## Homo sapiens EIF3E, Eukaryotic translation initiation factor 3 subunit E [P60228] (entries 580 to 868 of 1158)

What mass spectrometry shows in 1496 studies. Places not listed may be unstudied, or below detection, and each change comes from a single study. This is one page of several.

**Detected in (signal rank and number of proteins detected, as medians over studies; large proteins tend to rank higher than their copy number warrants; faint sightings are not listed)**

- bone marrow leukemic blasts — no. 690 of 2200 (1 study)
- epidermal keratinocytes — no. 810 of 2900 (3 studies, 470 to 1100)
- UPMM2 cells — no. 820 of 3000 (1 study)
- CD8+ T cells — no. 720 of 2400 (4 studies, 360 to 890)
- monocytes — no. 800 of 2900 (4 studies, 610 to 1100)
- HK-2 cells — no. 1000 of 4600 (2 studies, 610 to 1400)
- UPMM3 cells — no. 850 of 3200 (1 study)
- exocrine pancreas parenchyma — no. 750 of 2500 (1 study)
- adipose tissue mast cells — no. 820 of 3000 (1 study)
- skin mast cells — no. 820 of 2900 (1 study)
- macrophages — no. 910 of 3600 (2 studies, 680 to 1100)
- craniopharyngioma — no. 910 of 3600 (1 study)
- KURAMOCHI cells — no. 1100 of 5100 (1 study)
- meibomian gland carcinoma cells — no. 940 of 3800 (1 study)
- HCT-15 cells — no. 1200 of 5900 (2 studies, 380 to 2000)
- WM-266-4 cells — no. 760 of 2500 (1 study)
- SK-OV-3 cells — no. 1000 of 4400 (4 studies, 530 to 1200)
- iPSC-derived macrophages — no. 1000 of 4500 (4 studies, 710 to 4700)
- nasal secretions — no. 580 of 1400 (1 study)
- HEK293T cells (Homo sapiens with Severe acute respiratory syndrome coronavirus 2) — no. 1100 of 5200 (1 study)
- HGEK-16 gingival keratinocytes — no. 860 of 3100 (1 study)
- colon — no. 1000 of 4300 (9 studies, middle half 770 to 1300)
- HGEK-16 gingival keratinocytes (Homo sapiens with Aggregatibacter aphrophilus) — no. 900 of 3300 (1 study)
- HLE-B3 cells — no. 1100 of 4600 (1 study)
- microglia — no. 1300 of 7200 (1 study)
- BxPC-3 cells — no. 910 of 3300 (3 studies, 590 to 910)
- neuroepithelial stem cells — no. 890 of 3200 (1 study)
- OSU-CLL cells — no. 460 of 840 (1 study)
- Huh7 cells (Homo sapiens with Zika virus) — no. 670 of 1800 (1 study)
- HCC1937 cells — no. 1000 of 4100 (1 study)
- differentiated neural progenitor cells — no. 1200 of 5900 (1 study)
- lung tumor — no. 1100 of 4700 (5 studies, 740 to 1300)
- bone marrow stromal cells — no. 840 of 2800 (2 studies, 740 to 940)
- cytotrophoblast progenitor cells — no. 850 of 2900 (1 study)
- SK-N-SH cells (Homo sapiens with West Nile virus) — no. 900 of 3200 (1 study)
- H292 cells — no. 650 of 1700 (1 study)
- lens — no. 500 of 980 (1 study)
- SK-BR-3 cells — no. 1200 of 5600 (3 studies, 530 to 2800)
- esophagus — no. 840 of 2800 (6 studies, 580 to 1200)
- colon mucosa — no. 980 of 3700 (4 studies, 840 to 1100)
- pleura — no. 1200 of 5500 (1 study)
- cardiac fibroblasts — no. 910 of 3200 (2 studies, 800 to 1000)
- iPSC-derived microglia — no. 1300 of 6500 (3 studies, 900 to 1300)
- liver metastasis — no. 1400 of 7000 (1 study)
- epidermis of skin equivalent — no. 980 of 3700 (1 study)
- H1975 cells — no. 890 of 3000 (1 study)
- intestinal organoid monolayers (Homo sapiens with microbial community) — no. 1300 of 6300 (1 study)
- brainstem organoids — no. 890 of 3000 (1 study)
- HaCaT cells — no. 820 of 2500 (9 studies, middle half 680 to 930)
- kidney tubulointerstitium — no. 1300 of 6800 (1 study)
- kidney tubules — no. 1200 of 5000 (1 study)
- sperm — no. 950 of 3300 (8 studies, middle half 750 to 1100)
- hCMEC/D3 cells — no. 1200 of 5500 (2 studies, 770 to 1700)
- MCF7-TR cells — no. 920 of 3100 (1 study)
- umbilical cord blood — no. 770 of 2200 (1 study)
- monocyte-derived macrophages — no. 1000 of 3900 (10 studies, middle half 860 to 1100)
- tumor-associated macrophages — no. 1100 of 4700 (2 studies, 780 to 1500)
- HK-2 cells (Homo sapiens with Severe acute respiratory syndrome coronavirus 2) — no. 1100 of 4300 (1 study)
- prostate — no. 1100 of 4700 (2 studies, 760 to 1500)
- mitral valve — no. 900 of 3000 (1 study)
- BT40 cells — no. 1100 of 4600 (1 study)
- stem cell-derived islets — no. 1100 of 4700 (1 study)
- iPSC-derived midbrain dopaminergic neurons — no. 1400 of 6800 (2 studies, 1300 to 1400)
- pluripotent stem cell-derived neurons — no. 1100 of 4100 (1 study)
- SK-N-SH cells (Homo sapiens with Severe acute respiratory syndrome coronavirus 2) — no. 1100 of 4600 (1 study)
- SK-N-SH cells (Homo sapiens with Japanese encephalitis virus) — no. 940 of 3200 (1 study)
- cardiac organoids — no. 1200 of 5200 (2 studies, 1100 to 1300)
- low-grade serous ovarian carcinoma cell lines — no. 1200 of 5500 (1 study)
- tumor interstitial fluid — no. 800 of 2200 (1 study)
- H226 cells — no. 940 of 3100 (1 study)
- SK-N-SH cells — no. 970 of 3300 (1 study)
- gingival epithelial cells — no. 570 of 1100 (1 study)
- EBC-1 cells — no. 1200 of 5000 (2 studies, 780 to 1600)
- thyroid gland — no. 1100 of 4000 (3 studies, 810 to 1100)
- pancreatic tumor — no. 1200 of 5100 (4 studies, 900 to 1600)
- aortic smooth muscle cells — no. 1200 of 5300 (1 study)
- jejunal enterocytes — no. 1300 of 6200 (1 study)
- teratoma — no. 990 of 3400 (1 study)
- skeletal muscle myotubes — no. 990 of 3400 (2 studies, 690 to 1300)
- skin — no. 1000 of 3400 (11 studies, middle half 700 to 1100)
- HSC-6 cells — no. 970 of 3200 (1 study)
- monocyte-derived dendritic cells — no. 780 of 2100 (1 study)
- meninges — no. 950 of 3100 (1 study)
- SW480 and SW620 cells — no. 1000 of 3700 (1 study)
- B cells — no. 920 of 2900 (3 studies, 800 to 1100)
- distal colon — no. 680 of 1600 (1 study)
- endometrial organoids — no. 560 of 1100 (1 study)
- H1944 cells — no. 880 of 2700 (1 study)
- 1411H cells — no. 780 of 2100 (1 study)
- urinary bladder — no. 1200 of 4600 (1 study)
- MKN45 cells — no. 850 of 2400 (1 study)
- stratum corneum — no. 1000 of 3500 (1 study)
- BT-20 cells — no. 1400 of 6000 (2 studies, 1000 to 1700)
- myospheres — no. 870 of 2500 (1 study)
- heart left ventricle — no. 1400 of 6800 (2 studies, 1300 to 1600)
- proximal colon — no. 700 of 1600 (1 study)
- cardiac microtissue — no. 1000 of 3300 (1 study)
- PEO1 cells — no. 1400 of 6300 (1 study)
- fibroblastic foci — no. 790 of 2000 (2 studies, 650 to 930)
- metastatic tumor — no. 810 of 2100 (1 study)
- pancreatic stroma — no. 800 of 2000 (1 study)
- hepatocytes — no. 1100 of 3500 (7 studies, 1000 to 1400)
- lung alveoli — no. 730 of 1700 (1 study)
- C3A cells — no. 1000 of 3400 (1 study)
- DAOY cells — no. 1400 of 5900 (2 studies, 560 to 2200)
- endometrial stromal cells — no. 640 of 1300 (1 study)
- HSMM-C3 cells — no. 1200 of 4100 (1 study)
- liver spheroids — no. 1400 of 5900 (1 study)
- CHME3 cells — no. 1100 of 3800 (1 study)
- brain organoids (Homo sapiens with Oropouche virus) — no. 1300 of 5200 (1 study)
- HCC827 cells — no. 1200 of 4500 (2 studies, 130 to 2300)
- dentate gyrus — no. 1300 of 4900 (1 study)
- myocardium — no. 970 of 2800 (1 study)
- liver — no. 1300 of 4700 (19 studies, middle half 1000 to 1600)
- bone marrow — no. 1100 of 3800 (2 studies, 1000 to 1200)
- mature scar — no. 690 of 1400 (1 study)
- HMEC-1 cells — no. 1100 of 3300 (1 study)
- small airway — no. 950 of 2600 (1 study)
- esophageal epithelium — no. 930 of 2500 (1 study)
- SNU-475 cells — no. 600 of 1000 (1 study)
- tumor — no. 1500 of 6200 (1 study)
- blood platelets — no. 1100 of 3200 (3 studies, 980 to 1300)
- CuFi-5 cells — no. 1100 of 3700 (1 study)
- breast — no. 1200 of 4200 (4 studies, 1100 to 1400)
- ascending colon — no. 900 of 2300 (1 study)
- skin organoid epidermis — no. 1600 of 7100 (1 study)
- ovarian carcinoma — no. 1300 of 4400 (1 study)
- placenta — no. 760 of 1600 (3 studies, 670 to 1500)
- ventricular zone — no. 970 of 2600 (1 study)
- blastocyst — no. 1500 of 5800 (1 study)
- hepatic progenitor cells — no. 1100 of 3400 (1 study)
- primary hepatocytes — no. 1400 of 5400 (2 studies, 1300 to 1500)
- adrenal gland — no. 1500 of 6300 (3 studies, 1300 to 1900)
- temporal cortex — no. 1300 of 4800 (2 studies, 1300 to 1400)
- ABC-1 cells — no. 1100 of 3300 (1 study)
- Huh7 cells (Homo sapiens with Poliovirus) — no. 810 of 1800 (1 study)
- subcutaneous adipose tissue — no. 1200 of 3900 (3 studies, 830 to 2100)
- epithelium overlying fibroblastic foci — no. 980 of 2500 (1 study)
- 3D bone model — no. 1100 of 3300 (1 study)
- terminal ileum — no. 760 of 1500 (1 study)
- circulating osteoprogenitor cells — no. 1000 of 2900 (1 study)
- hepatocyte-like cells — no. 1100 of 3300 (1 study)
- kidney cortex — no. 1400 of 4600 (2 studies, 1300 to 1400)
- CD8+ T cell clones — no. 1100 of 2800 (1 study)
- WI-38 cells — no. 1000 of 2500 (1 study)
- kidney — no. 1200 of 3600 (6 studies, 860 to 2000)
- iPSC-derived cardioids — no. 1400 of 4600 (1 study)
- frontal lobe — no. 1100 of 3000 (1 study)
- HepaRG cells — no. 970 of 2300 (2 studies, 640 to 1300)
- Huh7 cells (Homo sapiens with Dengue virus) — no. 870 of 1800 (1 study)
- patient-derived glioblastoma cells — no. 1300 of 4100 (1 study)
- HCC38 cells — no. 640 of 960 (1 study)
- left ventricle myocardium — no. 1100 of 2800 (1 study)
- midbrain organoids — no. 1400 of 4400 (2 studies, 1100 to 1600)
- IMR-32 cells — no. 1200 of 3200 (1 study)
- CA1 region of hippocampus — no. 1500 of 5300 (1 study)
- myotubes — no. 1100 of 2500 (3 studies, 600 to 1200)
- hepatocyte spheroids — no. 1200 of 3200 (3 studies, 980 to 1200)
- OCI cells — no. 1100 of 2900 (1 study)
- skeletal muscle organoids — no. 640 of 920 (1 study)
- prostate tumor xenograft — no. 820 of 1500 (1 study)
- dermis — no. 1100 of 2500 (2 studies, 830 to 1300)
- iPSC-derived skeletal muscle cells — no. 720 of 1200 (1 study)
- LGG275 astrocytoma cells — no. 1600 of 5300 (1 study)
- RH36 cells — no. 1400 of 4300 (1 study)
- SU-DIPGXIII cells — no. 1100 of 2600 (1 study)
- blood neutrophils — no. 1300 of 3800 (9 studies, middle half 1300 to 1800)
- soleus muscle — no. 1500 of 4700 (2 studies, 860 to 2100)
- ileum — no. 1300 of 3500 (1 study)
- HMC3 cells — no. 1900 of 8100 (2 studies, 1400 to 2400)
- tonsil — no. 1300 of 3600 (2 studies, 1100 to 1400)
- interventricular septum — no. 1600 of 5400 (1 study)
- NUGC-4 cells — no. 1000 of 2300 (1 study)
- nasal mucosa — no. 1400 of 4000 (1 study)
- induced hepatocytes — no. 1700 of 5900 (1 study)
- HBLAK cells — no. 1100 of 2400 (1 study)
- sonicate fluid — no. 1100 of 2700 (1 study)
- type 2 skeletal muscle fibers — no. 960 of 1900 (1 study)
- skeletal muscle — no. 1200 of 2700 (11 studies, middle half 1000 to 1500)
- brain — no. 1500 of 4900 (4 studies, 1300 to 2500)
- temporal artery — no. 1400 of 4200 (1 study)
- skeletal muscle fibers — no. 1100 of 2400 (3 studies, 1100 to 1400)
- brown adipocytes — no. 1300 of 3100 (1 study)
- oral squamous cell carcinoma — no. 1500 of 4600 (1 study)
- colon submucosa/wall — no. 1300 of 3000 (1 study)
- tear fluid — no. 1200 of 2700 (4 studies, 720 to 1400)
- CHP-212 cells — no. 1000 of 1900 (1 study)
- MDA-MB-436 cells — no. 940 of 1600 (1 study)
- type 1 skeletal muscle fibers — no. 1000 of 1900 (1 study)
- SiHa cells — no. 880 of 1400 (1 study)
- neutrophils — no. 1300 of 3100 (4 studies, 780 to 1700)
- muscle-tendon tissue — no. 1300 of 3000 (1 study)
- cortical plate — no. 1200 of 2600 (1 study)
- paraganglioma — no. 1400 of 3500 (1 study)
- pancreatic tumor stroma — no. 1000 of 1900 (1 study)
- menstrual blood-derived mesenchymal stem cells — no. 840 of 1300 (1 study)
- right atrium — no. 1700 of 5200 (2 studies, 1500 to 1900)
- bronchoalveolar lavage fluid — no. 1600 of 4600 (1 study)
- differentiated neurons — no. 1400 of 3200 (1 study)
- intervertebral disc (Homo sapiens with Mycobacterium tuberculosis) — no. 900 of 1400 (1 study)
- urine — no. 1100 of 2300 (1 study)
- germinal vesicle oocytes — no. 1900 of 6000 (1 study)
- BeWo b30 cells — no. 1600 of 4000 (1 study)
- platelets — no. 1500 of 3500 (5 studies, 1200 to 2100)
- AMO-1 cells — no. 1500 of 3900 (2 studies, 1300 to 1800)
- oocytes — no. 1100 of 1900 (1 study)
- spleen — no. 1400 of 3200 (1 study)
- endometrium — no. 1600 of 4000 (1 study)
- mammary epithelial and breast cancer cell lines — no. 1600 of 4300 (1 study)
- occipital artery — no. 1600 of 4200 (1 study)
- choroid plexus organoids — no. 2000 of 6300 (1 study)
- gingival crevicular fluid (Homo sapiens with microbial community) — no. 1300 of 2500 (1 study)
- pancreatic ductal adenocarcinoma cells — no. 960 of 1400 (1 study)
- cortical neurons — no. 1200 of 2200 (1 study)
- HCA2 fibroblasts — no. 1100 of 2000 (1 study)
- gingiva — no. 970 of 1400 (1 study)
- visceral adipose tissue — no. 1200 of 2400 (2 studies, 1200 to 1300)
- RC-K8 cells — no. 2300 of 7800 (1 study)
- prefrontal cortex — no. 2400 of 8500 (1 study)
- ocular surface — no. 1000 of 1600 (1 study)
- iPSC-derived neural stem cells — no. 1000 of 1500 (1 study)
- 2-cell embryo — no. 2000 of 6100 (1 study)
- sputum — no. 1200 of 2000 (1 study)
- RMG-1 cells — no. 1300 of 2500 (1 study)
- amnion — no. 1200 of 2100 (1 study)
- brainstem — no. 1700 of 4000 (1 study)
- proximal tubular epithelial cells — no. 2100 of 6400 (1 study)
- blood — no. 1600 of 3400 (1 study)
- left ventricle — no. 1900 of 5000 (5 studies, 1200 to 2200)
- appendix — no. 1200 of 2000 (1 study)
- right atrial appendage — no. 1700 of 3900 (1 study)
- adrenal medulla — no. 1400 of 2400 (1 study)
- air-liquid interface bronchial epithelial cultures (Homo sapiens with Rhinovirus C) — no. 1200 of 1900 (1 study)
- glioblastoma tumor — no. 1600 of 3100 (1 study)
- heart — no. 1800 of 4200 (3 studies, 1000 to 2000)
- melanoma tumor — no. 1500 of 2700 (1 study)
- premotor cortex — no. 1700 of 3700 (1 study)
- white matter — no. 2100 of 5200 (2 studies, 1700 to 2400)
- cartilage chondrocytes — no. 1600 of 3100 (1 study)
- entorhinal cortex — no. 2000 of 4800 (1 study)
- cerebral cortex — no. 2200 of 5500 (4 studies, 1700 to 3600)
- thyroid — no. 1300 of 1900 (1 study)
- left atrium — no. 2100 of 5300 (1 study)
- intermediate monocytes — no. 1900 of 4100 (1 study)
- olfactory bulb — no. 1700 of 3000 (2 studies, 1600 to 1700)
- frontal cortex — no. 1900 of 3900 (4 studies, 1200 to 2400)
- alveolar type 2 epithelial cells — no. 1500 of 2600 (1 study)
- lymph node — no. 1400 of 2000 (1 study)
- meningioma — no. 1400 of 2100 (1 study)
- amniotic fluid cells — no. 1600 of 2700 (1 study)
- substantia nigra — no. 2300 of 5000 (2 studies, 2200 to 2400)
- infrarenal aorta — no. 1600 of 2300 (1 study)
- cerebellum — no. 2000 of 3700 (3 studies, 1500 to 2200)
- perirhinal cortex — no. 2300 of 4900 (1 study)
- QH cells — no. 2000 of 3500 (1 study)
- diffuse intrinsic pontine glioma cells — no. 1800 of 2600 (1 study)
- hippocampus — no. 2400 of 4800 (3 studies, 1900 to 2500)
- anus — no. 1800 of 2600 (1 study)
- CHLA-266 cells — no. 1900 of 2700 (1 study)
- femoral artery — no. 2200 of 3600 (1 study)
- aortic valve — no. 2300 of 3800 (1 study)
- parietal cortex — no. 2300 of 3700 (1 study)
- sensorimotor cortex — no. 2200 of 3200 (1 study)
- middle temporal gyrus — no. 2300 of 3200 (1 study)
- metastatic pancreatic ductal adenocarcinoma tumor — no. 3300 of 7000 (1 study)
- intracellular in epithelial cells (Pseudomonas aeruginosa with Homo sapiens) — no. 2600 of 4200 (1 study)

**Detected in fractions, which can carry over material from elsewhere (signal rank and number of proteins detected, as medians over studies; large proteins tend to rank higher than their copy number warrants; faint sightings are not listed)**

- IMR-90 cells, soluble fraction — no. 210 of 7100 (1 study)
- RT4 cells, amyloid fraction — no. 120 of 1300 (1 study)
- HT-1197 cells, amyloid fraction — no. 130 of 1500 (1 study)
- IMR-90 cells, insoluble fraction — no. 310 of 7300 (1 study)
- rhabdomyosarcoma cells, membranes — no. 270 of 4500 (1 study)
- fibroblasts, organelles (Homo sapiens with Murine respirovirus) — no. 350 of 6700 (1 study)
- HEK293 cells, cytosol — no. 260 of 3500 (1 study)
- Huh7 cells, culture medium — no. 170 of 1400 (1 study)
- fibroblasts, organelles — no. 380 of 6700 (1 study)
- DiFi cells, extracellular nanoparticles — no. 170 of 1300 (1 study)
- SHEP21N cells, membranes — no. 270 of 3200 (1 study)
- C-33 A cells, cytoplasm — no. 240 of 2300 (1 study)
- HEK293 cells, polysome fractions 11-20 — no. 240 of 2300 (1 study)
- HEK293F cells, sucrose cushion pellet — no. 230 of 2000 (1 study)
- HEK293 cells, soluble fraction — no. 340 of 4300 (1 study)
- BEAS-2B cells, cytoplasm — no. 320 of 3800 (1 study)
- MIA PaCa-2 cells, membranes — no. 250 of 2300 (1 study)
- H1299 cells, nuclear inclusions — no. 310 of 3300 (1 study)
- Jurkat cells, nucleus — no. 240 of 1900 (1 study)
- foreskin fibroblasts, cytoplasm — no. 430 of 5900 (1 study)
- MHCC97L cells, extracellular vesicles — no. 220 of 1500 (1 study)
- melanoma cells, 40S ribosomal subunits — no. 120 of 460 (1 study)
- HUVEC, culture medium — no. 340 of 3100 (1 study)